Arabidopsis thaliana SRP14 Signal recognition particle 14 kDa protein

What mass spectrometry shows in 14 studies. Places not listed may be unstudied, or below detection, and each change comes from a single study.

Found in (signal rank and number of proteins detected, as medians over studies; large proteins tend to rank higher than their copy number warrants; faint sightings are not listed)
mature pollen: rank 1100 of 3700 (1 study)
root: rank 2000 of 6600 (5 studies, 910 to 4300)
seed: rank 2300 of 7800 (1 study)
shoot: rank 2100 of 6000 (3 studies, 1400 to 2700)
seedling: rank 2100 of 5100 (4 studies, 1400 to 2500)
rosette: rank 2200 of 4600 (2 studies, 2100 to 2300)

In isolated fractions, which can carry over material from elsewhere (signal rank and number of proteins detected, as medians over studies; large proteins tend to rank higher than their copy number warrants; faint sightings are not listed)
seed, monosomes: rank 1700 of 6300 (1 study)

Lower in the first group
Cvi-0 vs Col-0, imbibed seeds, monosomal fraction, in seeds of Arabidopsis thaliana accession Cvi-0 vs seeds of Arabidopsis thaliana accession Col-0: 2.4x (n=3)
nitrogen starvation vs control with nitrogen, in atg5 knockout, in Arabidopsis thaliana plants: 1.5x (n=4)
nitrogen starvation vs control with nitrogen, in atg7 knockout, in Arabidopsis thaliana plants: 1.9x (n=4)
nitrogen starvation vs control with nitrogen, in atg8 nine-gene mutant, in Arabidopsis thaliana plants: 1.7x (n=4)